T-complex protein 11 (C4B63_18g153) in Trypanosoma cruzi

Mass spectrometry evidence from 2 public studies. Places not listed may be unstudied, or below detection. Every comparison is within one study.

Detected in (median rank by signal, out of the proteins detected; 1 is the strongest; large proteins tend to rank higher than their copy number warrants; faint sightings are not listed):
* trypomastigotes [#1100 of 2300 (1 study)]
* cultured cells [#2200 of 3200 (1 study)]

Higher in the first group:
* metacyclic trypomastigotes vs epimastigotes — Trypanosoma cruzi Sylvio X10 metacyclic trypomastigotes purified from culture vs Trypanosoma cruzi Sylvio X10 epimastigotes from axenic culture — 1.6× (n=4)